**Mus musculus Mtpap (Poly(A) RNA polymerase, mitochondrial)**

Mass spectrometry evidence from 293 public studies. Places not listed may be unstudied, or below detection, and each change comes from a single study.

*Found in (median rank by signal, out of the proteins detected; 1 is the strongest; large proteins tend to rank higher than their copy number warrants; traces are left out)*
* small intestine: no. 510 of 6900 (1 study)
* preMegE bone marrow progenitors: no. 700 of 4200 (1 study)
* MIN6 cells: no. 1100 of 8300 (1 study)
* Hepa 1-6 cells: no. 1300 of 7800 (1 study)
* E0771 cells: no. 1400 of 6000 (1 study)
* ML-1 cells: no. 1900 of 7000 (1 study)
* NSC-34 cells: no. 1800 of 6300 (1 study)
* N9 microglia: no. 1900 of 6300 (1 study)
* cardiomyocytes: no. 1800 of 5800 (2 studies, 1800 to 1900)
* aorta: no. 1700 of 4800 (1 study)
* colon epithelial cells: no. 2100 of 6800 (3 studies, 2000 to 2600)
* muscle stem cells: no. 2200 of 6900 (1 study)
* colon epithelium (Mus musculus with Citrobacter rodentium): no. 2100 of 6300 (1 study)
* pancreatic islets: no. 2500 of 8400 (3 studies, 2300 to 3700)
* primary myoblasts: no. 1800 of 4100 (1 study)
* muscle-tendon junction: no. 1600 of 3400 (1 study)
* LLC cells: no. 2100 of 5500 (1 study)
* Neuro-2a cells: no. 2500 of 7200 (2 studies, 2400 to 2600)
* B cells: no. 2300 of 6000 (3 studies, 2200 to 2400)
* BV-2 cells: no. 2600 of 8100 (1 study)
* skeletal muscle: no. 2300 of 5900 (2 studies, 1100 to 3400)
* spleen B cells: no. 2300 of 5900 (2 studies, 2100 to 2500)
* activated splenocytes: no. 2200 of 5000 (1 study)
* lymph node T cells: no. 2600 of 7000 (1 study)
* cytotoxic T cells: no. 2500 of 6600 (5 studies, 2200 to 3200)
* MII oocytes: no. 2000 of 4200 (2 studies)
* T cells: no. 2600 of 6800 (2 studies, 1900 to 3300)
* KP-1 cells: no. 1900 of 3600 (1 study)
* Pfa1 embryonic fibroblasts: no. 1700 of 2800 (1 study)
* activated B cells: no. 2900 of 7800 (2 studies, 2800 to 2900)
* hematopoietic progenitor cells: no. 2600 of 6600 (1 study)
* activated CD4+ T cells: no. 2300 of 4600 (2 studies, 2100 to 2400)
* KPK cells: no. 2000 of 3700 (1 study)
* IMG microglial cells: no. 3000 of 7700 (2 studies, 2900 to 3100)
* T-cell blasts: no. 2200 of 4100 (1 study)
* intestinal organoids: no. 2500 of 5300 (2 studies, 2000 to 3000)
* embryo head: no. 3000 of 7400 (1 study)
* blood progenitor cells: no. 3200 of 8300 (1 study)
* hepatocytes: no. 3000 of 7100 (2 studies, 2700 to 3200)
* brown adipose tissue: no. 2400 of 4700 (7 studies, 2200 to 3100)
* CD8+ T cells: no. 2900 of 6800 (10 studies, middle half 2400 to 3100)
* Pfa1 cells: no. 2300 of 4100 (1 study)
* blastocyst: no. 2500 of 5100 (2 studies, 2400 to 2700)
* marginal zone B cells: no. 2500 of 4900 (1 study)
* splenic marginal zone B cells: no. 2500 of 4900 (1 study)
* glomerulus: no. 2800 of 6200 (2 studies, 2700 to 2900)
* immortalized bone marrow-derived macrophages: no. 2800 of 6300 (1 study)
* CGR8 cells: no. 2800 of 6000 (1 study)
* LM3 cells: no. 2800 of 5800 (1 study)
* ovary: no. 3100 of 6900 (2 studies, 2600 to 3600)
* diaphragm: no. 2900 of 6100 (1 study)
* heart left ventricle: no. 2700 of 5100 (2 studies, 2500 to 2900)
* cortical astrocytes: no. 3100 of 6500 (1 study)
* fibroblasts: no. 3400 of 7900 (1 study)
* small intestine epithelium: no. 2700 of 4900 (1 study)
* adipose tissue: no. 3100 of 6500 (1 study)
* naive CD4+ T cells: no. 2600 of 4500 (1 study)
* left ventricle: no. 2700 of 4900 (3 studies, 2500 to 3400)
* oocytes: no. 2400 of 3800 (2 studies, 2200 to 2600)
* cortical neurons: no. 3200 of 6500 (4 studies, 2000 to 4600)
* natural killer cells: no. 2700 of 4600 (1 study)
* tenocytes: no. 3100 of 6200 (1 study)
* B16-F10 cells: no. 3400 of 7400 (1 study)
* MutuDC cells: no. 3200 of 6400 (1 study)
* splenic red pulp macrophages: no. 3200 of 6400 (1 study)
* osteoclasts: no. 2300 of 3400 (1 study)
* striatum: no. 3300 of 7000 (2 studies, 3300 to 3400)
* heart: no. 2700 of 4600 (10 studies, middle half 2500 to 3000)
* podocytes: no. 3400 of 7400 (1 study)
* CD4+ T cells: no. 3400 of 7100 (5 studies, 2100 to 4200)
* pluripotent stem cells: no. 3400 of 7000 (1 study)
* embryonic fibroblasts: no. 3300 of 6900 (12 studies, middle half 2900 to 3700)
* soleus muscle: no. 2800 of 4800 (3 studies, 2000 to 3100)
* lung adenocarcinoma cells: no. 3000 of 5500 (1 study)
* pancreas: no. 3500 of 7400 (2 studies, 3000 to 4100)
* tendon: no. 2400 of 3600 (1 study)
* RAW264.7 cells: no. 3000 of 5300 (3 studies, 1100 to 3400)
* left atrium: no. 3000 of 5300 (2 studies, 2700 to 3200)
* BMA3.1A7 cells: no. 3000 of 5500 (1 study)
* embryonic stem cells: no. 3000 of 5200 (19 studies, middle half 2500 to 3300)
* γδT17 cells: no. 3200 of 6100 (1 study)
* brain endothelial cells: no. 3100 of 5500 (3 studies, 1700 to 3500)
* spermatogonia: no. 3500 of 7300 (1 study)
* subcutaneous white adipose tissue: no. 3500 of 7100 (2 studies)
* round spermatids: no. 3500 of 7000 (1 study)
* NIH-3T3 cells: no. 3300 of 6200 (4 studies, 2900 to 4400)
* retinal progenitor cells: no. 2900 of 4700 (1 study)
* forebrain: no. 3700 of 7600 (1 study)
* kidney: no. 3200 of 5800 (14 studies, middle half 2200 to 3600)
* kidney medullary cells: no. 2800 of 4200 (1 study)
* B16 cells: no. 3200 of 5600 (1 study)
* macrophages: no. 3200 of 5500 (2 studies, 2800 to 3600)
* gonadal white adipocytes: no. 3800 of 7600 (1 study)
* liver: no. 3400 of 6000 (36 studies, middle half 2800 to 3700)
* spermatocytes: no. 3600 of 7000 (1 study)
* circle of Willis: no. 2800 of 4000 (1 study)
* Ba/F3 cells: no. 3200 of 5300 (2 studies, 2700 to 3700)
* spleen: no. 4000 of 8200 (6 studies, 3800 to 5400)
* mIMCD-3 cells: no. 3000 of 4700 (1 study)
* MEF cells: no. 3200 of 5100 (1 study)
* colon: no. 4200 of 8800 (3 studies, 3000 to 4500)
* subcutaneous adipose tissue: no. 4200 of 8700 (1 study)
* liver-recruited macrophages: no. 3100 of 4600 (1 study)
* spinal cord stem cell cultures: no. 3200 of 4900 (1 study)
* lung fibroblasts: no. 3800 of 7100 (1 study)
* J774A.1 cells: no. 3500 of 5900 (1 study)
* peritoneal macrophages: no. 3700 of 6800 (1 study)
* C2C12 cells: no. 3500 of 6100 (2 studies, 3400 to 3700)
* large intestine: no. 3900 of 7300 (1 study)
* intestinal epithelial cells: no. 3900 of 7300 (1 study)
* midbrain: no. 3300 of 5100 (1 study)
* brain: no. 3900 of 7500 (8 studies, middle half 3800 to 4800)
* primary neurons: no. 4400 of 9200 (1 study)
* cortex: no. 3800 of 6700 (1 study)
* visceral adipose tissue: no. 4400 of 8700 (1 study)
* gonadal adipose tissue: no. 3700 of 6400 (1 study)
* embryo: no. 3500 of 5400 (2 studies)
* testis: no. 4000 of 7200 (5 studies, 560 to 6800)
* nucleus accumbens: no. 3500 of 5400 (1 study)
* prefrontal cortex: no. 3800 of 6200 (3 studies, 3400 to 4100)
* thalamus: no. 4500 of 8800 (1 study)
* mini-oocytes: no. 3800 of 6000 (1 study)
* cancer-associated fibroblasts: no. 3600 of 5500 (1 study)
* hypothalamus: no. 4100 of 7100 (2 studies)
* kidney tubules: no. 4000 of 6600 (1 study)
* iKras PDAC cells: no. 3500 of 5100 (1 study)
* right atrium: no. 3600 of 5500 (2 studies, 3500 to 3800)
* retina: no. 4200 of 7300 (1 study)
* bone marrow-derived macrophages: no. 4000 of 6400 (4 studies, 3300 to 4100)
* neuroblastoma tumor: no. 4500 of 8200 (2 studies, 3800 to 5200)
* hippocampus: no. 4100 of 6800 (7 studies, 3000 to 5200)
* Th2 cells: no. 4300 of 7200 (1 study)
* spinal cord neural stem cells: no. 3700 of 5400 (1 study)
* hippocampal neurons: no. 4400 of 7300 (2 studies, 3800 to 4900)
* microglia: no. 4400 of 7400 (3 studies, 4200 to 6500)
* stomach: no. 4400 of 7400 (2 studies, 3900 to 4900)
* proximal colon: no. 4000 of 5900 (1 study)
* MH22a cells: no. 4100 of 6300 (1 study)
* bone marrow: no. 4100 of 6200 (1 study)
* cerebral cortex: no. 4300 of 6900 (4 studies, 3900 to 4500)
* distal colon: no. 4000 of 6000 (1 study)
* hepatoma cells: no. 4900 of 8600 (1 study)
* ileum: no. 4100 of 6100 (1 study)
* liver sinusoidal endothelial cells: no. 4300 of 6500 (1 study)
* cerebellum: no. 4500 of 7000 (2 studies, 4300 to 4700)
* spinal cord macrophages: no. 5000 of 8400 (1 study)
* dorsal root ganglion: no. 5000 of 7900 (3 studies, 3400 to 5800)
* pancreatic cancer cells: no. 4900 of 7100 (1 study)
* cultured microglia: no. 4900 of 7000 (1 study)
* thymus: no. 5200 of 7900 (2 studies, 5100 to 5200)
* glomeruli: no. 5800 of 9700 (1 study)
* somites: no. 5100 of 7500 (1 study)
* lung: no. 5500 of 8500 (4 studies, 4300 to 5700)
* kidney glomerulus: no. 5600 of 8800 (1 study)
* anterior presomitic mesoderm: no. 5200 of 7500 (1 study)
* intestine: no. 5500 of 8000 (1 study)

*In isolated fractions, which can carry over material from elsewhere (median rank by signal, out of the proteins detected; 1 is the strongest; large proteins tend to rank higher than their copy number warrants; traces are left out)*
* heart, mitochondria: no. 590 of 3000 (1 study)
* brown adipose tissue, mitochondria: no. 720 of 4300 (1 study)
* heart left ventricle, soluble fraction: no. 1100 of 5500 (1 study)
* bone marrow, membranes: no. 1900 of 8500 (1 study)
* mesothelial cells, membranes: no. 1800 of 6000 (1 study)

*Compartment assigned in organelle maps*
* mitochondrion: cortical neurons, primary neurons, liver, E14TG2a cells

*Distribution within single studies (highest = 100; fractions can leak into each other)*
* BV-2 cells 100, microglia 17, cultured microglia 13
* fractions of 4T1 cells: blebbisomes 100, motile vesicles 89, 2800 g pellet 38, large extracellular vesicles 11, down to small extracellular vesicles 4

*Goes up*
* TLR9 ligand added vs none, in Rock1 knockout B cells stimulated with anti-IgM and anti-CD40 [splenic CD23+ B cells from mice, purified and stimulated in vitro]: 1.3-fold (n=4)
* blastocyst vs full-grown oocyte [blastocysts from C57BL/6J female x PWK/PhJ male mice, cultured in vitro from 8-cell embryos vs full-grown oocytes of C57BL/6J female mice]: 2.4-fold (n=2)
* CYLD-deficient vs wild-type, day 4 of reprogramming [mouse embryonic fibroblasts and early iPSC colonies during reprogramming with Yamanaka factors]: 1.6-fold (n=3)
* Ssbp1 knockout vs control [ultrapure mitochondria isolated from hearts of 17-week-old mice]: 1.3-fold (n=5)
* DEN-induced tumor vs saline-treated liver [mitochondria isolated from liver of adult C3H/HeJ mice]: 1.6-fold (n=8)
* Ndufs4 knockout vs non-targeting control [allograft tumors of mouse melanoma cells grown in C57BL/6 mice]: 1.4-fold (n=4)
* IL-4 (48 h) vs untreated [mouse RAW264.7 macrophage cell line]: 2.1-fold (n=3, technical repeats)
* zygotene vs leptotene spermatocytes [sorted male germ cells from mouse testis]: 2.2-fold (n=3)
* cold (5 °C) vs thermoneutral (30 °C), 3 weeks [subcutaneous white adipose tissue of male C57BL/6J mice]: 2.6-fold (n=5)

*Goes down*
* high-fat diet vs normal chow diet [interscapular brown adipose tissue of mice]: 1.3-fold (n=4)
* Usp30 knockout vs wild type, both restimulated with anti-CD3 for 4.5 h [in vitro activated cytotoxic T lymphocytes from mouse, maintained in IL-2]: 1.5-fold (n=4)
* Usp30 knockout vs wild type, both restimulated with anti-CD3 for 4.5 h plus cycloheximide [in vitro activated cytotoxic T lymphocytes from mouse, maintained in IL-2]: 1.6-fold (n=4)
* 96 h vs 0 h [mouse embryonic stem cell-derived gastruloids]: 1.5-fold (n=3)
* Pam3CSK4 priming then transfected lipid IVa vs untreated [immortalized bone-marrow-derived macrophages from mice]: 2.6-fold (n=3)
* ischemia-reperfusion injury vs sham, both on methionine-deprived diet [kidney of male mice]: 1.6-fold (n=3)
* postnatal day 5 vs day 2 [oocytes isolated from mouse ovaries]: 2.9-fold (n=6)

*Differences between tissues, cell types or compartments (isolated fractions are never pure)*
* MoVes vs small EVs [extracellular vesicles from mouse 4T1 breast cancer cells]: 25-fold higher (n=3)
* MoVes vs large EVs [extracellular vesicles from mouse 4T1 breast cancer cells]: 6.9-fold higher (n=3)
* brain capillary fraction vs whole brain lysate [Mus musculus]: 1.6-fold higher (n=4)
* kidney vs brain [Mus musculus]: 1.3-fold higher (n=2)
* lung vs kidney [Mus musculus]: 2.5-fold lower (n=3)
* TIS vs parental cell lysate [Mus musculus T-cell blasts]: quantified only in CD4 T cells (n=3)
* TIS vs parental cell lysate [Mus musculus T-cell blasts]: quantified only in CD8 T cells (n=3)
* exosomes vs parental cell lysate [Mus musculus T-cell blasts]: quantified only in CD8 T cells (n=3)
* tendon vs central muscle [soleus muscle of mice, dissected into parts]: 2.3-fold lower (n=4)

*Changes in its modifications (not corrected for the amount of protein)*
* S172 phosphorylation (Q9D0D3): JAK2 V617F vs wild-type JAK2, both untreated [mouse Ba/F3 pro-B cells expressing JAK2]: 2.2-fold higher (n=4)